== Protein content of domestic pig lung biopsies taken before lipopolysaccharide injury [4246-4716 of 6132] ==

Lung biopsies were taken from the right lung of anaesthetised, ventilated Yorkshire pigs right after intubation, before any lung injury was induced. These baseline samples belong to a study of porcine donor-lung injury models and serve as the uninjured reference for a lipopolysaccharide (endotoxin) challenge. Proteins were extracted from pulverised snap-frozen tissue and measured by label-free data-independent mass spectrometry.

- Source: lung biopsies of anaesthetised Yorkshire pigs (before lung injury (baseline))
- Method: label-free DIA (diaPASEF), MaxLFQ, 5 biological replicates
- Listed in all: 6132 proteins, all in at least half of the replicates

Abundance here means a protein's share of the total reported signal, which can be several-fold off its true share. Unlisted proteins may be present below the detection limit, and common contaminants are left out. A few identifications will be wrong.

Golgin subfamily A member 5 (GOLGA5): 20 ppm; tryptophan--tRNA ligase (WARS2): 20 ppm; Pre-mRNA-splicing factor ATP-dependent RNA helicase DHX16 (DHX16): 20 ppm; BMP2 inducible kinase (BMP2K): 20 ppm; Signal transducer and activator of transcription (STAT5A): 20 ppm; hydroxymethylglutaryl-CoA lyase (HMGCL): 20 ppm; RNA helicase (DHX30): 20 ppm; Ral transcription factor IIIC subunit 2 (GTF3C2): 20 ppm; V-set immunoregulatory receptor (VSIR): 20 ppm; non-specific serine/threonine protein kinase (CDC42BPG): 20 ppm; RUN and FYVE domain containing 3 (RUFY3): 20 ppm; Slit guidance ligand 3 (SLIT3): 20 ppm; Protein N-terminal glutamine amidohydrolase (NTAQ1): 20 ppm; E3 ubiquitin-protein ligase listerin (LTN1): 20 ppm; StAR related lipid transfer domain containing 10 (STARD10): 20 ppm; Stromal cell derived factor 2 like 1 (SDF2L1): 20 ppm; Syntaxin 3 (STX3): 20 ppm; AKT interacting protein (AKTIP): 20 ppm; Aquaporin-3 (AQP3): 20 ppm; Leucine rich repeats and calponin homology domain containing 3 (LRCH3): 20 ppm; Tubulin folding cofactor E like (TBCEL): 20 ppm; Protein phosphatase 1 regulatory inhibitor subunit 2 (PPP1R2): 20 ppm; Heat shock 70 kDa protein 13 (HSPA13): 20 ppm.
ABC-type glutathione-S-conjugate transporter (ABCC1): 20 ppm; THAP domain containing 11 (THAP11): 20 ppm; Target of myb1 like 1 membrane trafficking protein (TOM1L1): 20 ppm; Leucine rich repeat containing 8 VRAC subunit A (LRRC8A): 20 ppm; MTSS I-BAR domain containing 1 (MTSS1): 20 ppm; Olfactomedin-like protein 2A (OLFML2A): 20 ppm; Dymeclin (DYM): 20 ppm; Advillin (AVIL): 20 ppm; ILEI/PANDER domain-containing protein (FAM107A): 20 ppm; phosphorylase kinase (PHKG2): 20 ppm; ATP-dependent RNA helicase (DDX47): 20 ppm; TSR1 ribosome maturation factor (TSR1): 20 ppm; 39S ribosomal protein L9, mitochondrial (MRPL9): 20 ppm; Formin binding protein 4 (FNBP4): 19 ppm; Ubiquitin carboxyl-terminal hydrolase 25 isoform USP25m (USP25): 19 ppm; protein-serine/threonine phosphatase (CTDSP1): 19 ppm; Phosphatidylinositol glycan anchor biosynthesis class T (PIGT): 19 ppm; Integrator complex subunit 5 (INTS5): 19 ppm; Coiled-coil domain containing 51 (CCDC51): 19 ppm; Debranching RNA lariats 1 (DBR1): 19 ppm; Dickkopf WNT signaling pathway inhibitor 3 (DKK3): 19 ppm; Kynurenine aminotransferase 1 (KYAT1): 19 ppm; Cysteine rich secretory protein 3 (CRISP3): 19 ppm.
Sarcoglycan epsilon (SGCE): 19 ppm; SPATS2-like protein isoform d (SPATS2L): 19 ppm; NADH dehydrogenase [ubiquinone] 1 alpha subcomplex subunit 5 (NDUFA5): 19 ppm; Secreted phosphoprotein 24 (SPP2): 19 ppm; Vacuolar protein sorting 13 homolog A (VPS13A): 19 ppm; Charged multivesicular body protein 4A (CHMP4A): 19 ppm; PDZ domain-containing protein 11 (PDZD11): 19 ppm; CXADR Ig-like cell adhesion molecule (CXADR): 19 ppm; Ig-like domain-containing protein (ICOSLG): 19 ppm; Macrophage-expressed gene 1 protein (MPEG1): 19 ppm; tRNA (guanine(26)-N(2))-dimethyltransferase (TRMT1): 19 ppm; NF-kappa-B inhibitor alpha (NFKBIA): 19 ppm; DNA mismatch repair protein (MSH3): 19 ppm; Zinc finger CCCH-type containing 4 (ZC3H4): 19 ppm; Retinoic acid receptor RXR (RXRA): 19 ppm; Caspase recruitment domain-containing protein 19 (CARD19): 19 ppm; Metal transporter (CNNM4): 19 ppm; Sorting nexin (SNX33): 19 ppm; 3-phosphoinositide-dependent protein kinase 1 (PDPK1): 19 ppm; Arginine and glutamate rich 1 (ARGLU1): 19 ppm; Ubiquitin specific peptidase 19 (USP19): 19 ppm; GRIP1 associated protein 1 (GRIPAP1): 19 ppm; Zinc finger CCCH domain-containing protein 14 (ZC3H14): 19 ppm.
Dihydroxyacetone phosphate acyltransferase (GNPAT): 19 ppm; Mono-ADP ribosylhydrolase 1 (MACROD1): 19 ppm; G protein-coupled receptor kinase (GRK5): 19 ppm; Coiled-coil domain-containing protein 25 (CCDC25): 19 ppm; Solute carrier family 12 member 7 (SLC12A7): 19 ppm; Insulin-like growth factor 2 mRNA-binding protein 3 (IGF2BP3): 19 ppm; Bromodomain containing 2 (BRD2): 19 ppm; Rho guanine nucleotide exchange factor 11 (ARHGEF11): 19 ppm; Gigaxonin (GAN): 19 ppm; Peptide-methionine (R)-S-oxide reductase (MSRB3): 19 ppm; RNA binding motif protein 4 (RBM4): 19 ppm; TGF-beta-activated kinase 1 and MAP3K7-binding protein 1 (TAB1): 19 ppm; Phosphatidate cytidylyltransferase (CDS2): 19 ppm; Transmembrane protein 68 (TMEM68): 19 ppm; Uncharacterized protein (PTEN): 19 ppm; C5a anaphylatoxin chemotactic receptor 1 (C5AR1): 19 ppm; Mediator of RNA polymerase II transcription subunit 1 (MED1): 19 ppm; BRO1 domain-containing protein BROX (BROX): 19 ppm; Protein phosphatase, Mg2+/Mn2+ dependent 1M (PPM1M): 19 ppm; UBX domain protein 7 (UBXN7): 19 ppm; Zinc transporter (SLC30A7): 19 ppm; AT-rich interaction domain 1B (ARID1B): 19 ppm; Leucine rich repeat and sterile alpha motif containing 1 (LRSAM1): 19 ppm.
Angio associated migratory cell protein (AAMP): 19 ppm; Tubby-like protein (TULP3): 19 ppm; non-specific protein-tyrosine kinase (PTK2B): 19 ppm; GRB2 associated binding protein 1 (GAB1): 19 ppm; CD2 cytoplasmic tail binding protein 2 (CD2BP2): 19 ppm; RNA helicase (DDX50): 19 ppm; Exosome component 10 (EXOSC10): 19 ppm; Activating transcription factor 7 interacting protein (ATF7IP): 19 ppm; Oxidation resistance 1 (OXR1): 19 ppm; ArfGAP with GTPase domain, ankyrin repeat and PH domain 3 (AGAP3): 19 ppm; receptor protein-tyrosine kinase (AXL): 19 ppm; non-specific serine/threonine protein kinase (CSNK1G1): 19 ppm; Forkhead box O3 (FOXO3): 19 ppm; Ig-like domain-containing protein (A0A286ZMU4): 19 ppm; NF-kappa-B inhibitor-interacting Ras-like protein 2 isoform a (NKIRAS2): 19 ppm; Alpha-L-iduronidase (IDUA): 19 ppm; NLR family member X1 (NLRX1): 19 ppm; BH3-interacting domain death agonist (BID): 19 ppm; LIM domain containing 2 (LIMD2): 19 ppm; Ig-like domain-containing protein (SLA-11): 19 ppm; procollagen-proline 4-dioxygenase (P4HA2): 19 ppm; ANTXR cell adhesion molecule 1 (ANTXR1): 19 ppm; SH3 domain binding protein 4 (SH3BP4): 19 ppm.
39S ribosomal protein L37, mitochondrial (MRPL37): 19 ppm; Glypican-6 (GPC6): 19 ppm; Z-DNA binding protein 1 (ZBP1): 19 ppm; Nitric oxide synthase (NOS3): 19 ppm; Mitochondrial chaperone BCS1 (BCS1L): 19 ppm; Dynactin subunit 6 (DCTN6): 19 ppm; Phosphomevalonate kinase (PMVK): 19 ppm; Phosphatidylinositol-3,5-bisphosphate 3-phosphatase (MTMR1): 19 ppm; Histone deacetylase 6 (HDAC6): 19 ppm; Endonuclease (ENDOG): 19 ppm; Telomeric repeat-binding factor 2-interacting protein 1 (TERF2IP): 19 ppm; Ubiquitin-like protein ATG12 (ATG12): 19 ppm; procollagen-proline 3-dioxygenase (P3H3): 19 ppm; Nudix hydrolase 16 (NUDT16): 19 ppm; Integrator complex subunit 10 (INTS10): 19 ppm; Toll like receptor 3 (TLR3): 19 ppm; Glycosyltransferase 8 domain containing 1 (GLT8D1): 19 ppm; E3 ubiquitin protein ligase (RNF40): 19 ppm; cysteine--tRNA ligase (CARS2): 19 ppm; Peroxisomal trans-2-enoyl-CoA reductase (PECR): 19 ppm; Kynurenine 3-monooxygenase (KMO): 19 ppm; Neuropilin (NRP2): 19 ppm; RNA polymerase-associated protein RTF1 homolog (RTF1): 19 ppm.
Protein activator of interferon induced protein kinase EIF2AK2 (PRKRA): 19 ppm; Torsin 1A interacting protein 2 (TOR1AIP2): 19 ppm; DNA topoisomerase (TOP3B): 19 ppm; Protein NDNF (NDNF): 19 ppm; TBC1 domain family member 9B (TBC1D9B): 18 ppm; SET domain containing 1A, histone lysine methyltransferase (SETD1A): 18 ppm; Laminin subunit alpha 2 (LAMA2): 18 ppm; Polypeptide N-acetylgalactosaminyltransferase (GALNT7): 18 ppm; B9 domain containing 2 (B9D2): 18 ppm; Sphingomyelin phosphodiesterase 4 (SMPD4): 18 ppm; RING-type E3 ubiquitin transferase (MKRN2): 18 ppm; Transcobalamin-1 (TCN1): 18 ppm; Chitobiosyldiphosphodolichol beta-mannosyltransferase isoform 1 (ALG1): 18 ppm; Lanosterol 14-alpha demethylase (CYP51A1): 18 ppm; RNA binding fox-1 homolog 2 (RBFOX2): 18 ppm; A0A286ZSZ3: 18 ppm; protein kinase C (PRKCZ): 18 ppm; Multiple coagulation factor deficiency 2, ER cargo receptor complex subunit (MCFD2): 18 ppm; 5'-AMP-activated protein kinase subunit beta-2 (PRKAB2): 18 ppm; Ragulator complex protein LAMTOR5 (LAMTOR5): 18 ppm; VPS33B late endosome and lysosome associated (VPS33B): 18 ppm; Acyl-CoA thioesterase 8 (ACOT8): 18 ppm; Myosin VB (MYO5B): 18 ppm.
Solute carrier family 33 member 1 (SLC33A1): 18 ppm; Methyl-CpG binding domain protein 1 (MBD1): 18 ppm; Lysophosphatidic acid receptor 1 (LPAR1): 18 ppm; Tripartite motif-containing protein 26 (TRIM26): 18 ppm; RNA methyltransferase (MEPCE): 18 ppm; NHS like 2 (NHSL2): 18 ppm; Arylsulfatase B (ARSB): 18 ppm; CARD9 (CARD9): 18 ppm; rRNA adenine N(6)-methyltransferase (DIMT1): 18 ppm; Sterile alpha motif domain containing 9 (SAMD9): 18 ppm; Mitochondrial import inner membrane translocase subunit Tim21 (TIMM21): 18 ppm; Cyclin dependent kinase inhibitor 1B (CDKN1B): 18 ppm; Nephronectin (NPNT): 18 ppm; HEAT repeat containing 5B (HEATR5B): 18 ppm; Calpain-7 (CAPN7): 18 ppm; Osteomodulin (OMD): 18 ppm; Histone deacetylase complex subunit SAP30L isoform 1 (SAP30L): 18 ppm; Integrator complex subunit 1 (INTS1): 18 ppm; Metaxin-1 (MTX1): 18 ppm; Chromodomain helicase DNA binding protein 1 like (CHD1L): 18 ppm; Prostaglandin E synthase 2 (PTGES2): 18 ppm; Membrane associated guanylate kinase, WW and PDZ domain containing 1 (MAGI1): 18 ppm; Glycine cleavage system H protein (GCSH): 18 ppm.
Glomulin, FKBP associated protein (GLMN): 18 ppm; Zinc finger ZZ-type and EF-hand domain containing 1 (ZZEF1): 18 ppm; ADAM metallopeptidase domain 17 (ADAM17): 18 ppm; Crystallin zeta-like 1 (CRYZL1): 18 ppm; von Willebrand factor A domain containing 8 (VWA8): 18 ppm; Unc-93 homolog B1, TLR signaling regulator (UNC93B1): 18 ppm; Alpha-amylase (LOC100153854): 18 ppm; Leucine carboxyl methyltransferase 1 (LCMT1): 18 ppm; Terminal nucleotidyltransferase 4B (TENT4B): 18 ppm; SRSF protein kinase 1 (SRPK1): 18 ppm; Alanine--tRNA ligase (AARS2): 18 ppm; dual-specificity kinase (DYRK1A): 18 ppm; CAP-Gly domain containing linker protein 2 (CLIP2): 18 ppm; Trans-Golgi network integral membrane protein 2 (A0A5G2QCF0): 18 ppm; Anthrax toxin receptor (ANTXR2): 18 ppm; 60S ribosome subunit biogenesis protein NIP7 homolog (NIP7): 18 ppm; Leucine rich repeats and calponin homology domain containing 4 (LRCH4): 18 ppm; Discs large MAGUK scaffold protein 3 (DLG3): 18 ppm; Mediator of RNA polymerase II transcription subunit 14 (MED14): 18 ppm; Tripartite motif-containing protein 5-like (LOC733579): 18 ppm; Zinc finger matrin-type 2 (ZMAT2): 18 ppm; Dynactin subunit 3 (DCTN3): 18 ppm; Epithelial splicing regulatory protein 1 (ESRP1): 18 ppm.
Anion exchange protein (SLC4A2): 18 ppm; ZPR1 zinc finger (ZPR1): 18 ppm; Translocase of outer mitochondrial membrane 40 like (TOMM40L): 18 ppm; FERM domain containing kindlin 1 (FERMT1): 18 ppm; Angiopoietin like 2 (ANGPTL2): 18 ppm; Cytosolic arginine sensor for mTORC1 subunit 1 (CASTOR1): 18 ppm; Transcription factor BTF3 (BTF3): 18 ppm; non-specific serine/threonine protein kinase (TRIO): 18 ppm; Ectonucleotide pyrophosphatase/phosphodiesterase 4 (ENPP4): 18 ppm; Trafficking protein particle complex subunit 11 (TRAPPC11): 18 ppm; Fibrinogen like 1 (FGL1): 18 ppm; 28S ribosomal protein S9, mitochondrial (MRPS9): 18 ppm; Branched-chain-amino-acid aminotransferase (BCAT1): 18 ppm; DnaJ homolog subfamily C member 25 (DNAJC25): 18 ppm; Metalloproteinase inhibitor 1 (TIMP1): 18 ppm; FMR1 autosomal homolog 2 (FXR2): 18 ppm; Cilia and flagella associated protein 298 (CFAP298): 18 ppm; ADP ribosylation factor guanine nucleotide exchange factor 2 (ARFGEF2): 17 ppm; tRNA (guanine(9)-N(1))-methyltransferase (TRMT10A): 17 ppm; SP140 nuclear body protein (SP140): 17 ppm; Replication factor C subunit 4 (RFC4): 17 ppm; Roundabout guidance receptor 1 (ROBO1): 17 ppm; Nucleolar protein 9 (NOL9): 17 ppm.
Fucosyltransferase (FUT4): 17 ppm; Myotubularin related protein 14 (MTMR14): 17 ppm; Gamma-glutamyl carboxylase (GGCX): 17 ppm; Methyltransferase 3, N6-adenosine-methyltransferase complex catalytic subunit (METTL3): 17 ppm; Family with sequence similarity 91 member A1 (FAM91A1): 17 ppm; ATP-dependent RNA helicase (DDX56): 17 ppm; Coiled-coil domain containing 124 (CCDC124): 17 ppm; mRNA decay activator protein ZFP36 (ZFP36L1): 17 ppm; Sphingosine 1-phosphate receptor 2 (S1PR2): 17 ppm; SR-related CTD associated factor 4 (SCAF4): 17 ppm; E3 ubiquitin-protein ligase TRAF7 (TRAF7): 17 ppm; Calponin-homology (CH) domain-containing protein (A0A5G2QZ41): 17 ppm; Semaphorin 7A (John Milton Hagen blood group) (SEMA7A): 17 ppm; Membrane magnesium transporter (MMGT1): 17 ppm; tRNA (adenine(58)-N(1))-methyltransferase non-catalytic subunit TRM6 (TRMT6): 17 ppm; L-serine ammonia-lyase (SRR): 17 ppm; Sphingomyelin phosphodiesterase acid like 3B (SMPDL3B): 17 ppm; UFM1 specific peptidase 2 (UFSP2): 17 ppm; WH2 domain-containing protein (WIPF1): 17 ppm; phosphoinositide 5-phosphatase (SYNJ1): 17 ppm; NUBP iron-sulfur cluster assembly factor 2, cytosolic (NUBP2): 17 ppm; Inositol polyphosphate-5-phosphatase F (INPP5F): 17 ppm; Protein S100-A14 isoform X1 (S100A14): 17 ppm.
PVR cell adhesion molecule (PVR): 17 ppm; KRR1 small subunit processome component (KRR1): 17 ppm; histone acetyltransferase (CREBBP): 17 ppm; Cysteine protease (ATG4B): 17 ppm; Family with sequence similarity 171 member A1 (FAM171A1): 17 ppm; DAB2 interacting protein (DAB2IP): 17 ppm; Glutathione peroxidase (GPX8): 17 ppm; Beclin-1 (BECN1): 17 ppm; Phospholipid scramblase (PLSCR4): 17 ppm; Syntaxin 10 (STX10): 17 ppm; Family with sequence similarity 50 member A (FAM50A): 17 ppm; Mitotic arrest deficient 2 like 1 (MAD2L1): 17 ppm; Uncharacterized protein (RAB11FIP1): 17 ppm; Geranylgeranyl diphosphate synthase 1 (GGPS1): 17 ppm; Kinesin family member 13A (KIF13A): 17 ppm; ADP-ribosylarginine hydrolase (ADPRH): 17 ppm; Serine and arginine rich splicing factor 4 (SRSF4): 17 ppm; Beta-sarcoglycan (SGCB): 17 ppm; FLVCR heme transporter 2 (FLVCR2): 17 ppm; DDHD domain containing 2 (DDHD2): 17 ppm; COMM domain-containing protein 1 (COMMD1): 17 ppm; SH2B adaptor protein 2 (SH2B2): 17 ppm; Antimicrobial peptide NK-lysin (NKL): 17 ppm.
Sorting nexin 7 (SNX7): 17 ppm; ARVCF delta catenin family member (ARVCF): 17 ppm; Par-3 family cell polarity regulator (PARD3): 17 ppm; Ribosome biogenesis protein WDR12 (WDR12): 17 ppm; Myelin protein zero like 1 (MPZL1): 17 ppm; Tetratricopeptide repeat protein 27 (TTC27): 17 ppm; Solute carrier family 25 member 21 (SLC25A21): 17 ppm; Plexin C1 (PLXNC1): 17 ppm; asparagine--tRNA ligase (NARS2): 17 ppm; Microtubule associated protein 1A (MAP1A): 17 ppm; Sciellin (SCEL): 17 ppm; BUD23 rRNA methyltransferase and ribosome maturation factor (BUD23): 17 ppm; Claudin (CLDN7): 17 ppm; Exosome component 8 (EXOSC8): 17 ppm; Mitogen-activated protein kinase kinase kinase kinase 2 (MAP4K2): 17 ppm; GPI-anchor transamidase (PIGK): 17 ppm; THO complex 5 (THOC5): 17 ppm; HECT and RLD domain containing E3 ubiquitin protein ligase family member 6 (HERC6): 17 ppm; Pre-mRNA-splicing factor 38A (PRPF38A): 17 ppm; Envelope glycoprotein (A0A8W4FPQ3): 17 ppm; Cyclin K (CCNK): 17 ppm; Zinc finger CCCH domain-containing protein 18 isoform X1 (ZC3H18): 17 ppm; Immunoglobulin superfamily member 3 (IGSF3): 17 ppm.
receptor protein-tyrosine kinase (EPHB4): 17 ppm; Protein DPCD (DPCD): 17 ppm; Inositol hexakisphosphate and diphosphoinositol-pentakisphosphate kinase (PPIP5K2): 17 ppm; Papilin, proteoglycan like sulfated glycoprotein (PAPLN): 17 ppm; Dachshund family transcription factor 1 (DACH1): 17 ppm; MIER1 transcriptional regulator (MIER1): 17 ppm; Ubiquitin conjugation factor E4 (UBE4B): 17 ppm; Long-chain fatty acid transport protein 1 (SLC27A1): 17 ppm; Acetylserotonin O-methyltransferase like (ASMTL): 17 ppm; 2-methoxy-6-polyprenyl-1,4-benzoquinol methylase, mitochondrial (COQ5): 17 ppm; Mothers against decapentaplegic homolog (SMAD2): 17 ppm; Nuclear export mediator factor (NEMF): 17 ppm; WD repeat-containing protein 58 (THOC6): 17 ppm; Notchless protein homolog 1 (NLE1): 17 ppm; RAB, member RAS onco family like 6 (RABL6): 17 ppm; Required for meiotic nuclear division 1 homolog (RMND1): 17 ppm; Transcription initiation factor IIF subunit alpha (GTF2F1): 17 ppm; Telomerase RNA component interacting RNase (TRIR): 17 ppm; phosphatidylinositol-4,5-bisphosphate 3-kinase (PIK3CA): 17 ppm; C-type lectin-like domain family 1 isoform 3 (LOC100520491): 17 ppm; Tyrosine-protein phosphatase non-receptor type (PTPN21): 17 ppm; RNA polymerase II associated protein 3 (RPAP3): 17 ppm; Tyrosine-protein kinase receptor (INSR): 17 ppm.
Oxysterol-binding protein (OSBPL2): 17 ppm; DnaJ heat shock protein family (Hsp40) member B2 (DNAJB2): 17 ppm; Alpha tocopherol transfer protein like (TTPAL): 17 ppm; Fibronectin leucine rich transmembrane protein 3 (FLRT3): 17 ppm; Exosome component 5 (EXOSC5): 17 ppm; Zinc finger protein 512 (ZNF512): 17 ppm; Transient receptor potential cation channel subfamily M member 4 (TRPM4): 17 ppm; E3 ubiquitin-protein ligase RNF170 (RNF170): 17 ppm; E3 ubiquitin-protein ligase MYCBP2 (MYCBP2): 17 ppm; Uridine-cytidine kinase (UCKL1): 17 ppm; Zinc fingers and homeoboxes 2 (ZHX2): 17 ppm; Selectin P (SELP): 17 ppm; RNA helicase (DHX35): 17 ppm; Structural maintenance of chromosomes protein (SMC4): 17 ppm; Protein phosphatase 4 regulatory subunit 2 (PPP4R2): 17 ppm; small monomeric GTPase (HRAS): 17 ppm; Histone deacetylase (HDAC7): 17 ppm; Lysyl oxidase homolog (LOX): 16 ppm; Integrator complex subunit 6 (INTS6): 16 ppm; HIG1 domain family member 1A, mitochondrial isoform a (HIGD1A): 16 ppm; Cytohesin-4 (CYTH4): 16 ppm; Cyclin-dependent kinase 4 (CDK4): 16 ppm; RNA binding motif protein 26 (RBM26): 16 ppm.
Canopy FGF signaling regulator 4 (CNPY4): 16 ppm; Ubiquinol-cytochrome-c reductase complex assembly factor 2 (UQCC2): 16 ppm; Cell division cycle 40 (CDC40): 16 ppm; Glutathione peroxidase (GPX2): 16 ppm; RNA polymerase II subunit A C-terminal domain phosphatase (CTDP1): 16 ppm; Acyl-coenzyme A oxidase (ACOX3): 16 ppm; protein-tyrosine-phosphatase (PTPRS): 16 ppm; Sarcoglycan gamma (SGCG): 16 ppm; ST14 transmembrane serine protease matriptase (ST14): 16 ppm; Glutaryl-CoA dehydrogenase (GCDH): 16 ppm; ATP-dependent RNA helicase DHX29 (DHX29): 16 ppm; Endothelin receptor type B (EDNRB): 16 ppm; Serine/threonine-protein kinase (PRKD3): 16 ppm; Apoptosis inducing factor mitochondria associated 2 (AIFM2): 16 ppm; WD repeat domain phosphoinositide-interacting protein 1 (WIPI1): 16 ppm; Splicing regulatory glutamic acid and lysine rich protein 1 (SREK1): 16 ppm; Transport and golgi organization 6 homolog (TANGO6): 16 ppm; Bis(5'-adenosyl)-triphosphatase (FHIT): 16 ppm; RNA helicase (DHX8): 16 ppm; Wolframin ER transmembrane glycoprotein (WFS1): 16 ppm; non-specific serine/threonine protein kinase (STK3): 16 ppm; Inositol-1-monophosphatase (IMPA2): 16 ppm; TATA box-binding protein-like 1 (TBPL1): 16 ppm.
Spartin (SPART): 16 ppm; Histone-lysine N-trimethyltransferase SMYD5 (SMYD5): 16 ppm; RNA cytidine acetyltransferase (NAT10): 16 ppm; CTAGE family member 5 isoform X2 (MIA2): 16 ppm; Ubiquitin carboxyl-terminal hydrolase 40 isoform X1 (USP40): 16 ppm; Transcriptional enhancer factor TEF-5 (TEAD3): 16 ppm; RNA binding motif protein 27 (RBM27): 16 ppm; Sperm associated antigen 1 (SPAG1): 16 ppm; Laminin subunit gamma 2 (LAMC2): 16 ppm; E3 ubiquitin-protein ligase (UBR3): 16 ppm; NADPH:adrenodoxin oxidoreductase, mitochondrial (FDXR): 16 ppm; EEF1A lysine methyltransferase 2 (EEF1AKMT2): 16 ppm; Homeobox protein cut-like (CUX1): 16 ppm; Family with sequence similarity 172 member A (FAM172A): 16 ppm; Metaxin (MTX3): 16 ppm; Golgi membrane protein 2 (GOLM2): 16 ppm; Glucosamine (UDP-N-acetyl)-2-epimerase/N-acetylmannosamine kinase (GNE): 16 ppm; Leucine zipper and CTNNBIP1 domain containing (LZIC): 16 ppm; Taxilin alpha (TXLNA): 16 ppm; Mediator of RNA polymerase II transcription subunit 24 (MED24): 16 ppm; Zinc finger MYND-type containing 8 (ZMYND8): 16 ppm; G protein subunit alpha 12 (GNA12): 16 ppm; Rab proteins geranylgeranyltransferase component A (CHM): 16 ppm.
Rab9 effector protein with kelch motifs (RABEPK): 16 ppm; Splicing factor Cactin (CACTIN): 16 ppm; Ubiquitin-conjugating enzyme E2 J1 (UBE2J1): 16 ppm; LSM family member 14B (LSM14B): 16 ppm; phosphoinositide 5-phosphatase (OCRL): 16 ppm; EBNA1 binding protein 2 (EBNA1BP2): 16 ppm; CTTNBP2 N-terminal like (CTTNBP2NL): 16 ppm; Plakophilin 1 (PKP1): 16 ppm; BCL2 interacting protein 1 (BNIP1): 16 ppm; MAU2 chromatid cohesion factor homolog (MAU2): 16 ppm; STING ER exit protein (STEEP1): 16 ppm; Uracil phosphoribosyltransferase homolog (UPRT): 16 ppm; A0A287AVA7: 16 ppm; Neudesin neurotrophic factor (NENF): 16 ppm; Ig-like domain-containing protein (CD300LF): 16 ppm; UPF3B regulator of nonsense mediated mRNA decay (UPF3B): 16 ppm; E3 ubiquitin-protein ligase HACE1 (HACE1): 16 ppm; Conserved oligomeric Golgi complex subunit 3 (COG3): 16 ppm; Trafficking protein particle complex subunit 10 (TRAPPC10): 16 ppm; NADH dehydrogenase [ubiquinone] 1 alpha subcomplex assembly factor 3 (NDUFAF3): 16 ppm; A0A5G2QIT0: 16 ppm; Oxysterol-binding protein (OSBPL6): 16 ppm; Kinesin light chain 2 (KLC2): 16 ppm.
Minichromosome maintenance complex component 3 associated protein (MCM3AP): 16 ppm; 3-hydroxy-3-methylglutaryl-coenzyme A reductase (HMGCR): 16 ppm; SNARE-associated protein Snapin (SNAPIN): 16 ppm; Thymidylate synthase (TYMS): 16 ppm; CCM2 scaffold protein (CCM2): 16 ppm; phosphatidylinositol-4,5-bisphosphate 3-kinase (PIK3CD): 16 ppm; Coagulation factor XIII B chain (F13B): 16 ppm; DnaJ heat shock protein family (Hsp40) member A4 (DNAJA4): 16 ppm; E3 ubiquitin-protein ligase (DTX3): 16 ppm; F-box only protein 3 (FBXO3): 16 ppm; Chloride channel protein (CLCN7): 16 ppm; Receptor-type tyrosine-protein phosphatase kappa (PTPRK): 16 ppm; Zinc finger protein 512B (ZNF512B): 16 ppm; NAD(P)(+)--arginine ADP-ribosyltransferase (ART5): 16 ppm; Transducin beta like 3 (TBL3): 16 ppm; Mitochondrial calcium uptake 1 (MICU1): 16 ppm; Vav guanine nucleotide exchange factor 3 (A0A8W4FBE1): 16 ppm; Ubiquitin conjugating enzyme E2 G2 (UBE2G2): 16 ppm; Torsin (TOR1A): 16 ppm; ubiquitinyl hydrolase 1 (OTUD7B): 16 ppm; protein-tyrosine-phosphatase (PTPN7): 16 ppm; Enhancer of filamentation 1 isoform 3 (NEDD9): 16 ppm; Uteroglobin (SCGB1A1): 16 ppm.
RNA polymerase-associated protein LEO1 (LEO1): 16 ppm; OTU deubiquitinase with linear linkage specificity (OTULIN): 16 ppm; Rho guanine nucleotide exchange factor 15 (ARHGEF15): 15 ppm; Protein arginine methyltransferase NDUFAF7 (NDUFAF7): 15 ppm; Malonyl-CoA decarboxylase (MLYCD): 15 ppm; WD repeat-containing protein 89 (WDR89): 15 ppm; Adenylate cyclase type 7 (ADCY7): 15 ppm; Alpha-1,3/1,6-mannosyltransferase ALG2 (ALG2): 15 ppm; Growth arrest specific 7 (GAS7): 15 ppm; Nuclear FMR1 interacting protein 2 (NUFIP2): 15 ppm; Structural maintenance of chromosomes protein (SMC2): 15 ppm; Neurobeachin like 2 (NBEAL2): 15 ppm; GPN-loop GTPase (GPN1): 15 ppm; Protein Abitram (ABITRAM): 15 ppm; Transmembrane protein 245 (TMEM245): 15 ppm; General transcription factor IIE subunit 1 (GTF2E1): 15 ppm; Upstream binding protein 1 (UBP1): 15 ppm; PWP2 small subunit processome component (PWP2): 15 ppm; Ubiquitin associated and SH3 domain containing B (UBASH3B): 15 ppm; 45 kDa calcium-binding protein (SDF4): 15 ppm; WD repeat domain 3 (WDR3): 15 ppm; Sp3 transcription factor (SP3): 15 ppm; FYVE, RhoGEF and PH domain containing 5 (FGD5): 15 ppm.
Polypeptide N-acetylgalactosaminyltransferase (GALNT4): 15 ppm; Mitochondrial ribosomal protein L11 (MRPL11): 15 ppm; PAK1 interacting protein 1 (PAK1IP1): 15 ppm; Syntaxin 2 (STX2): 15 ppm; Bystin like (BYSL): 15 ppm; PWP1 homolog, endonuclein (PWP1): 15 ppm; Armadillo repeat-containing protein 8 (ARMC8): 15 ppm; G protein nucleolar 3 like (GNL3L): 15 ppm; Protein kinase C eta type (PRKCH): 15 ppm; Adaptor related protein complex 3 subunit sigma 2 (AP3S2): 15 ppm; TNF receptor-associated factor (TRAF2): 15 ppm.